Title: Whole-cell proteome of Klebsormidium nitens cultures under control conditions (rows 1–216 of 1731)

Klebsormidium nitens is a filamentous charophyte alga, a green-algal lineage closely related to land plants, and is used as a model for how plants adapted to life on land. Two-week-old cultures grown in a modified liquid C medium under a light–dark cycle were given 5 mM L-arginine without added salt, then harvested after 1 and 3 hours. Cells from both time points were pooled, ground, and their total protein was acetone-precipitated and identified by label-free LC-MS/MS, with abundance estimated from spectral counts. These samples are the unstressed reference for a study of salt stress at 500 mM NaCl.

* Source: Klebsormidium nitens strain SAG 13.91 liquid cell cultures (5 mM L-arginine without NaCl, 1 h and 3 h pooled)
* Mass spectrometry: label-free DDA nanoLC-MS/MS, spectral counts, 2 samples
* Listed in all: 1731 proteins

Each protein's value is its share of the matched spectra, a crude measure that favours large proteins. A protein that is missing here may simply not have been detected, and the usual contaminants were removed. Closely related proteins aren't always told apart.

Ribulose bisphosphate carboxylase large chain (rbcL) [A0A0U9HKS7]: 9800 ppm; transketolase (KFL_001000040) [A0A1Y1HWB2]: 7400 ppm; Phosphoglycerate kinase (KFL_000380330) [A0A1Y1HS35]: 5700 ppm; glutamate synthase (ferredoxin) (KFL_001860160) [A0A1Y1I4M1]: 5400 ppm; inorganic diphosphatase (KFL_002310080) [A0A1Y1I885]: 5400 ppm; ATP synthase subunit beta, chloroplastic (atpB) [A0A0U9HTU3]: 4900 ppm; Uncharacterized protein (KFL_002920060) [A0A1Y1IAN3]: 4500 ppm; Heat shock protein 70 family protein (KFL_004300080) [A0A1Y1IIH5]: 4300 ppm; Carbamoyl phosphate synthetase B (KFL_007220070) [A0A1Y1ISC5]: 4000 ppm; Elongation factor Ts, mitochondrial (EFTS) [A0A1Y1I097]: 3900 ppm; Fructose-bisphosphate aldolase (KFL_000130290) [A0A1Y1HPE1]: 3800 ppm; peptidylprolyl isomerase (KFL_000140480) [A0A1Y1HPL8]: 3800 ppm; Uncharacterized protein (KFL_004240090) [A0A1Y1IIB5]: 3800 ppm; Uncharacterized protein (KFL_004240110) [A0A1Y1IFX6]: 3700 ppm; ATP synthase subunit alpha, chloroplastic (atpA) [A0A0U9I816]: 3700 ppm; Chloroplast heat shock protein hsp70-1 (KFL_004600030) [A0A1Y1IFI5]: 3600 ppm; glycine hydroxymethyltransferase (KFL_003590090) [A0A1Y1I985]: 3600 ppm; NAD(P)-binding domain-containing protein (KFL_003020070) [A0A0U9HM54]: 3500 ppm; Glyceraldehyde-3-phosphate dehydrogenase (KFL_001410280) [A0A0U9HJW5]: 3300 ppm; Glyceraldehyde-3-phosphate dehydrogenase (KFL_001000310) [A0A1Y1HY64]: 3300 ppm; ATP synthase subunit beta (KFL_010380010) [A0A1Y1IV04]: 3300 ppm; NAD(P)-binding Rossmann-fold superfamily protein (KFL_000320120) [A0A1Y1HNB2]: 3200 ppm; Uncharacterized protein (KFL_000430280) [A0A1Y1HTY3]: 3200 ppm.
Aconitate hydratase (KFL_004400040) [A0A1Y1IIL8]: 3200 ppm; Clp protease ATP-binding subunit (KFL_001010070) [A0A1Y1HYV3]: 3200 ppm; Lipoxygenase (KFL_000810200) [A0A1Y1I044]: 3200 ppm; Glycine cleavage system P protein (KFL_006990050) [A0A1Y1IN62]: 3100 ppm; phosphopyruvate hydratase (KFL_003050070) [A0A1Y1I6W3]: 3100 ppm; Alpha-1,4 glucan phosphorylase (KFL_010710010) [A0A1Y1IRD9]: 3000 ppm; Elongation factor Tu, chloroplastic (tufAb) [A0A0U9HW42]: 2900 ppm; Phosphoribulokinase (KFL_003900110) [A0A1Y1IFT5]: 2900 ppm; glutamine synthetase (KFL_000040270) [A0A1Y1HHA6]: 2900 ppm; Translation elongation factor 2 (KFL_000800090) [A0A1Y1HS25]: 2900 ppm; 6-phosphogluconate dehydrogenase, decarboxylating (KFL_000400230) [A0A1Y1HRT8]: 2800 ppm; Ribulose bisphosphate carboxylase small subunit, chloroplastic (RBCS) [A0A1Y1HZE4]: 2800 ppm; Ribulose bisphosphate carboxylase/oxygenase activase, chloroplastic (KFL_002380010) [A0A1Y1IBM2]: 2800 ppm; 23 kDa subunit of oxygen evolving system of photosystem II (KFL_002390120) [A0A1Y1I3K6]: 2700 ppm; Glucose-1-phosphate adenylyltransferase (KFL_002080120) [A0A1Y1I1P3]: 2600 ppm; J domain-containing protein (KFL_001070240) [A0A1Y1I2G2]: 2600 ppm; phosphopyruvate hydratase (KFL_000620050) [A0A1Y1HUX1]: 2600 ppm; Ferredoxin--NADP reductase, chloroplastic (KFL_001690050) [A0A1Y1I5C9]: 2600 ppm; Ferredoxin--NADP reductase, chloroplastic (KFL_000500020) [A0A1Y1HNM8]: 2600 ppm; Heat shock protein (KFL_000370210) [A0A1Y1HT80]: 2600 ppm; Photosystem II 33 kDa polypeptide psbO (KFL_006140030) [A0A1Y1IHN9]: 2600 ppm; Cysteine synthase (KFL_000020210) [A0A1Y1HGV9]: 2500 ppm; Molecular chaperones HSP70/HSC70 (KFL_004160100) [A0A1Y1II19]: 2500 ppm.
Clathrin heavy chain (KFL_002320230) [A0A1Y1I7I9]: 2500 ppm; Glucose-6-phosphate isomerase (KFL_006330030) [A0A1Y1INL5]: 2500 ppm; Photosystem II CP47 reaction center protein (psbB) [A0A0U9HKV7]: 2500 ppm; argininosuccinate synthase (KFL_001010060) [A0A1Y1HU18]: 2400 ppm; Chloroplast stem-loop-binding protein (KFL_000440410) [A0A1Y1HN30]: 2300 ppm; RNA helicase (KFL_008440040) [A0A1Y1ISV9]: 2300 ppm; Tubulin beta chain (KFL_002150220) [A0A1Y1I8F9]: 2300 ppm; Tubulin beta chain (KFL_002150170) [A0A1Y1I761]: 2300 ppm; phosphoglucomutase (alpha-D-glucose-1,6-bisphosphate-dependent) (KFL_008420050) [A0A1Y1ILK5]: 2300 ppm; ATP synthase subunit alpha (atp1) [A0A0U9HL30]: 2300 ppm; Uncharacterized protein (KFL_005440040) [A0A1Y1ILH7]: 2200 ppm; Glucose-1-phosphate adenylyltransferase (KFL_001480080) [A0A1Y1I1X2]: 2200 ppm; Uncharacterized protein (KFL_006140040) [A0A1Y1IH98]: 2200 ppm; Aminomethyltransferase (KFL_001910070) [A0A1Y1I8R6]: 2200 ppm; Photosystem II subunit psbQ (KFL_001040070) [A0A1Y1HUA8]: 2200 ppm; Late embryogenesis abundant protein (KFL_008710020) [A0A1Y1IMJ1]: 2200 ppm; Chlorophyll a-b binding protein, chloroplastic (KFL_008090010) [A0A1Y1IL34]: 2200 ppm; Heat shock protein 70 (KFL_005480120) [A0A1Y1INI0]: 2200 ppm; Rubisco subunit binding-protein beta subunit (KFL_000760150) [A0A1Y1HXN7]: 2200 ppm; Dihydrolipoyl dehydrogenase (KFL_008990060) [A0A1Y1IMW4]: 2100 ppm; Uncharacterized protein (KFL_000270250) [A0A1Y1HRR3]: 2100 ppm; Eukaryotic translation elongation factor 1 gamma (KFL_001690110) [A0A1Y1I0F3]: 2100 ppm; Alpha-glucan water dikinase (KFL_008460010) [A0A1Y1INT8]: 2100 ppm.
Carbohydrate-Binding Module Family 45 protein (KFL_006600010) [A0A1Y1IP88]: 2100 ppm; Putative aldehyde dehydrogenase (KFL_001980100) [A0A1Y1I957]: 2000 ppm; Glyceraldehyde-3-phosphate dehydrogenase (KFL_001850150) [A0A1Y1I079]: 2000 ppm; AAA family ATPase (KFL_006060060) [A0A1Y1IHJ4]: 2000 ppm; FHA domain-containing protein (KFL_004650010) [A0A1Y1IJE9]: 2000 ppm; Limiting CO2-inducible protein B/C beta carbonyic anhydrase domain-containing protein (KFL_002100040) [A0A1Y1I1S9]: 2000 ppm; Heat shock protein 70 family protein (KFL_004400020) [A0A1Y1IC74]: 2000 ppm; Sedoheptulose-bisphosphatase (KFL_000920210) [A0A0U9HUH0]: 2000 ppm; Chlorophyll a-b binding protein, chloroplastic (KFL_005600090) [A0A1Y1IGK9]: 2000 ppm; ATP-dependent chaperone (KFL_003870020) [A0A1Y1IAC6]: 2000 ppm; Elongation factor G, chloroplastic (KFL_001600040) [A0A1Y1HYN1]: 2000 ppm; 14-3-3 domain-containing protein (KFL_000980010) [A0A0U9HJD4]: 2000 ppm; Peptidyl-prolyl cis-trans isomerase (KFL_000160060) [A0A1Y1HKW3]: 2000 ppm; Uncharacterized protein (KFL_000370010) [A0A1Y1HT56]: 1900 ppm; Vesicle-Inducing Protein in Plastids (KFL_006730040) [A0A1Y1IJ01]: 1900 ppm; Peroxiredoxin (KFL_008060010) [A0A1Y1IL02]: 1900 ppm; NAD(P)-binding domain-containing protein (KFL_003050100) [A0A1Y1IF07]: 1900 ppm; malate dehydrogenase (KFL_001330100) [A0A0U9HJR8]: 1900 ppm; Mitochondrial (Or chloroplast) chaperonin-60 (KFL_002920140) [A0A1Y1IEG7]: 1900 ppm; phosphoglucomutase (alpha-D-glucose-1,6-bisphosphate-dependent) (KFL_000160540) [A0A1Y1HL11]: 1900 ppm; phosphoglycerate mutase (2,3-diphosphoglycerate-dependent) (KFL_000570040) [A0A0U9HTX5]: 1900 ppm; Plastidic Enoyl-ACP Reductase (KFL_002750040) [A0A1Y1IBT1]: 1900 ppm; Catalase (KFL_010570030) [A0A1Y1IRA0]: 1900 ppm.
D-3-phosphoglycerate dehydrogenase (KFL_006510010) [A0A1Y1IPH2]: 1900 ppm; ATP synthase (KFL_005640060) [A0A1Y1IG33]: 1800 ppm; Fructose-bisphosphate aldolase (KFL_001750130) [A0A1Y1I5T2]: 1800 ppm; Methanethiol oxidase (KFL_000290200) [A0A1Y1HL83]: 1800 ppm; Adenosylhomocysteinase (KFL_000560300) [A0A1Y1HU67]: 1800 ppm; Ubiquitin/40S ribosomal protein S27a fusion (KFL_001440120) [A0A1Y1HXC9]: 1800 ppm; Lipoxygenase (KFL_000280030) [A0A1Y1HTY2]: 1800 ppm; Uncharacterized protein (KFL_000440420) [A0A1Y1HSR9]: 1800 ppm; Chaperonin GroEL (KFL_001130150) [A0A0U9HJT5]: 1800 ppm; Pyruvate decarboxylase family protein (KFL_000490020) [A0A0U9HI27]: 1800 ppm; Actin and related proteins (KFL_007260080) [A0A1Y1IK53]: 1800 ppm; GrpE protein homolog (KFL_000060350) [A0A0U9HIU6]: 1800 ppm; Heat shock protein 70 family (KFL_001900180) [A0A1Y1I0N4]: 1800 ppm; Transferrin-like domain-containing protein (KFL_000730060) [A0A1Y1HVE6]: 1800 ppm; Ubiquitin family protein (KFL_003480100) [A0A1Y1IF26]: 1700 ppm; Photosystem II CP43 reaction center protein (psbC) [A0A0U9HLP0]: 1700 ppm; lactoylglutathione lyase (KFL_001370120) [A0A1Y1HZI2]: 1700 ppm; Flavin reductase-like FMN-binding protein (KFL_000410060) [A0A1Y1HTQ2]: 1700 ppm; Chlorophyll a-b binding protein, chloroplastic (KFL_000980090) [A0A0U9HSM1]: 1700 ppm; Chlorophyll a-b binding protein, chloroplastic (KFL_000980080) [A0A0U9HJC3]: 1700 ppm; (S)-2-hydroxy-acid oxidase (KFL_005400100) [A0A1Y1IFF0]: 1700 ppm; 60S ribosomal protein L4 (KFL_004560100) [A0A1Y1IGZ1]: 1700 ppm; V-type proton ATPase catalytic subunit A (KFL_003190140) [A0A1Y1I8P3]: 1700 ppm.
Allene oxide synthase (KFL_001950150) [A0A1Y1I3Q7]: 1700 ppm; ribose-5-phosphate isomerase (KFL_008760040) [A0A1Y1IUI4]: 1700 ppm; dihydroxy-acid dehydratase (KFL_002030090) [A0A1Y1I7Q9]: 1600 ppm; 3-isopropylmalate dehydrogenase (KFL_003480040) [A0A1Y1I8U4]: 1600 ppm; phosphoribosylformylglycinamidine synthase (KFL_000380290) [A0A1Y1HTE1]: 1600 ppm; ATP synthase (KFL_000530400) [A0A1Y1HP56]: 1600 ppm; Protein disulfide-isomerase (KFL_001200050) [A0A1Y1I0K1]: 1600 ppm; phosphoglucomutase (alpha-D-glucose-1,6-bisphosphate-dependent) (KFL_000120060) [A0A1Y1HRA6]: 1600 ppm; S-adenosylmethionine synthase (KFL_001590060) [A0A1Y1I6K1]: 1600 ppm; alanine--glyoxylate transaminase (KFL_002440030) [A0A1Y1IA54]: 1600 ppm; Calcium sensing receptor like protein (KFL_002750070) [A0A1Y1I5F6]: 1600 ppm; Chlorophyll a-b binding protein, chloroplastic (KFL_004780030) [A0A1Y1IEG9]: 1600 ppm; Chlorophyll a-b binding protein, chloroplastic (KFL_014340010) [A0A1Y1ITA5]: 1600 ppm; sulfate adenylyltransferase (KFL_001870220) [A0A1Y1I0D7]: 1600 ppm; Na+/dicarboxylate (KFL_004290060) [A0A1Y1IG20]: 1600 ppm; FHA domain-containing protein (KFL_005830030) [A0A1Y1IGJ2]: 1600 ppm; Cyanobacterial aminoacyl-tRNA synthetase CAAD domain-containing protein (KFL_001540060) [A0A1Y1I657]: 1600 ppm; Fungal lipase-like domain-containing protein (KFL_000690360) [A0A1Y1HYW8]: 1600 ppm; UTP--glucose-1-phosphate uridylyltransferase (KFL_000660320) [A0A1Y1HWN5]: 1600 ppm; 60S acidic ribosomal protein P2 (KFL_003520050) [A0A1Y1IF90]: 1500 ppm; Glyceraldehyde-3-phosphate dehydrogenase (KFL_003850100) [A0A1Y1IAD8]: 1500 ppm; Uncharacterized protein (KFL_000490025) [A0A0U9HQ83]: 1500 ppm; UDP-arabinopyranose mutase (KFL_000290170) [A0A1Y1HS30]: 1500 ppm.
Aspartate aminotransferase (KFL_000340200) [A0A1Y1HST7]: 1500 ppm; FtsH extracellular protease family FtsH5 (KFL_000950050) [A0A1Y1HTI0]: 1500 ppm; Cytochrome f (petA) [A0A0U9I822]: 1500 ppm; H(+)-exporting diphosphatase (KFL_002340010) [A0A1Y1I8E7]: 1500 ppm; Isocitrate dehydrogenase (KFL_002010060) [A0A0U9HKT3]: 1500 ppm; Presequence protease (KFL_005600040) [A0A1Y1INT0]: 1500 ppm; Transaldolase (KFL_000190260) [A0A1Y1HQG4]: 1500 ppm; Acetohydroxy-acid reductoisomerase (KFL_007270040) [A0A1Y1IR35]: 1500 ppm; thioredoxin-dependent peroxiredoxin (KFL_000820140) [A0A1Y1HY96]: 1500 ppm; UDP-L-Rhamnose synthase (KFL_004090080) [A0A1Y1IHI8]: 1500 ppm; Photosystem I P700 chlorophyll a apoprotein A2 (psaBa) [A0A0U9HL20]: 1500 ppm; Photosystem I reaction center subunit II, chloroplastic (KFL_001930150) [A0A1Y1I736]: 1500 ppm; Nucleoid-associated chloroplastic (KFL_005120070) [A0A1Y1IKP1]: 1500 ppm; fructose-bisphosphatase (KFL_004810120) [A0A1Y1IHR2]: 1500 ppm; Late embryogenesis abundant protein (KFL_000930110) [A0A1Y1HTB4]: 1500 ppm; Hydroxypyruvate reductase 1 (KFL_000030590) [A0A1Y1HIT3]: 1500 ppm; Tubulin alpha chain (KFL_002030030) [A0A1Y1I1D7]: 1500 ppm; 23 kDa subunit of oxygen evolving system of photosystem II (KFL_001910030) [A0A1Y1I0N6]: 1500 ppm; glutathione dehydrogenase (ascorbate) (KFL_000800080) [A0A1Y1HW52]: 1400 ppm; 1,4-alpha-glucan branching enzyme (KFL_001670090) [A0A1Y1I713]: 1400 ppm; Citrate synthase (KFL_000090420) [A0A1Y1HNK8]: 1400 ppm; CCHC-type domain-containing protein (KFL_002030180) [A0A1Y1I7S3]: 1400 ppm; 14-3-3 protein (KFL_002100150) [A0A1Y1I1T8]: 1400 ppm.
Flavo protein (KFL_004800060) [A0A1Y1IIS4]: 1400 ppm; hydroxymethylbilane synthase (KFL_000580350) [A0A1Y1HPU0]: 1400 ppm; NADP-dependent glyceraldehyde-3-phosphate dehydrogenase (KFL_004540140) [A0A1Y1IGX1]: 1400 ppm; Tubulin alpha chain (KFL_002150160) [A0A1Y1I227]: 1400 ppm; Alanine--tRNA ligase (KFL_000930080) [A0A1Y1HVM2]: 1400 ppm; Uncharacterized protein (KFL_002100030) [A0A1Y1I324]: 1400 ppm; Photosystem II protein D1 (psbAb) [A0A0U9HL10]: 1400 ppm; Ankyrin repeat domain-containing protein 2 (KFL_000860180) [A0A1Y1HYN9]: 1400 ppm; Uncharacterized protein (KFL_000720290) [A0A1Y1HRB1]: 1400 ppm; Uncharacterized protein (KFL_003200060) [A0A1Y1I7H1]: 1400 ppm; Carbonic anhydrase (KFL_002760020) [A0A1Y1I5H7]: 1400 ppm; N-acetyl-gamma-glutamyl-phosphate reductase (KFL_001460250) [A0A1Y1HXL4]: 1400 ppm; ATP synthase (KFL_000180230) [A0A1Y1HJM8]: 1400 ppm; glutamate-1-semialdehyde 2,1-aminomutase (KFL_004640080) [A0A1Y1IIE3]: 1400 ppm; Calreticulin (KFL_000620150) [A0A1Y1HUY0]: 1400 ppm; Uncharacterized protein (KFL_002710190) [A0A1Y1I595]: 1400 ppm; Chloroplast RNA binding protein (KFL_003870070) [A0A1Y1IAF9]: 1300 ppm; NADP-dependent glyceraldehyde-3-phosphate dehydrogenase (KFL_006740010) [A0A1Y1IPY1]: 1300 ppm; Photosystem II stability/assembly factor HCF136 (KFL_003070040) [A0A1Y1IDD9]: 1300 ppm; L-ascorbate peroxidase (KFL_000480040) [A0A1Y1HQ09]: 1300 ppm; monodehydroascorbate reductase (NADH) (KFL_001960050) [A0A1Y1I917]: 1300 ppm; Glutathione reductase (KFL_000120050) [A0A1Y1HP55]: 1300 ppm; geranylgeranyl diphosphate reductase (KFL_010260020) [A0A1Y1IUX6]: 1300 ppm.
Fructose-bisphosphate aldolase (KFL_004030050) [A0A1Y1IAZ2]: 1300 ppm; Thioredoxin domain-containing protein (KFL_002370110) [A0A1Y1I9T3]: 1300 ppm; beta-ketoacyl-[acyl-carrier-protein] synthase I (KFL_003360040) [A0A1Y1IB33]: 1300 ppm; Triosephosphate isomerase (KFL_000740140) [A0A1Y1HSX2]: 1300 ppm; ADP-ribosylation factor (KFL_004460020) [A0A1Y1IKK5]: 1300 ppm; Sucrose synthase (KFL_000650210) [A0A1Y1HYE9]: 1300 ppm; Protein containing PDZ domain, a K-box domain, and a TPR region (KFL_004660150) [A0A1Y1IE63]: 1300 ppm; Photosystem II D2 protein (psbD) [A0A0U9HKZ1]: 1300 ppm; Thioredoxin domain-containing protein (KFL_001920150) [A0A1Y1I0S7]: 1300 ppm; Malate dehydrogenase (KFL_000020050) [A0A1Y1HGI4]: 1300 ppm; Uncharacterized protein (KFL_004890060) [A0A1Y1IEV0]: 1300 ppm; Band 7 domain-containing protein (KFL_000300020) [A0A0U9HKP6]: 1300 ppm; FtsH extracellular protease family (KFL_002010150) [A0A0U9HSL7]: 1300 ppm; Glutaredoxin-dependent peroxiredoxin (KFL_001260130) [A0A1Y1HXG2]: 1300 ppm; alanine transaminase (KFL_001070230) [A0A1Y1I0K7]: 1200 ppm; Photosystem I P700 chlorophyll a apoprotein A1 (psaAa) [A0A0U9HKT0]: 1200 ppm; Leucine aminopeptidase (KFL_002040110) [A0A1Y1I473]: 1200 ppm; Oxidoreductase FAD/NAD(P)-binding domain-containing protein (KFL_002620110) [A0A1Y1I4S4]: 1200 ppm; Chaperonin (KFL_004750020) [A0A1Y1IED9]: 1200 ppm; peptidylprolyl isomerase (KFL_000600190) [A0A1Y1HSB5]: 1200 ppm; Pyruvate dehydrogenase E1 component subunit beta (KFL_007150050) [A0A1Y1IQX2]: 1200 ppm; Late embryogenesis abundant protein (KFL_002550210) [A0A1Y1I4F1]: 1200 ppm; Vacuolar proton pump subunit B (KFL_004750080) [A0A1Y1IHL1]: 1200 ppm.
Calreticulin (KFL_000900160) [A0A0U9HRK0]: 1200 ppm; phosphoenolpyruvate carboxykinase (ATP) (KFL_000610270) [A0A0U9HIQ1]: 1200 ppm; Chlorophyll a-b binding protein, chloroplastic (KFL_001200160) [A0A1Y1HY67]: 1200 ppm; adenylate kinase (KFL_003740030) [A0A1Y1ICS1]: 1200 ppm; 3-isopropylmalate dehydrogenase (KFL_004250040) [A0A1Y1IBQ9]: 1200 ppm; Photosystem II biogenesis protein (KFL_002930040) [A0A1Y1ICQ4]: 1200 ppm; Nucleoside diphosphate kinase (KFL_000710220) [A0A1Y1HX54]: 1200 ppm; Glutathione S-transferase family protein (KFL_002330060) [A0A1Y1I9M3]: 1200 ppm; Protein kinase-like domain containing protein (KFL_011720010) [A0A1Y1IU36]: 1200 ppm.

The most frequently detected proteins include many chloroplast proteins, as expected for a photosynthetic alga. The top of the list includes both Rubisco subunits, Rubisco activase, the Calvin-cycle enzymes transketolase, phosphoglycerate kinase and phosphoribulokinase, the chloroplast ATP synthase, and the oxygen-evolving proteins of photosystem II. Glycine cleavage P protein and glycine hydroxymethyltransferase, both involved in photorespiration, are also prominent, and several abundant entries remain uncharacterized in this genome's annotation.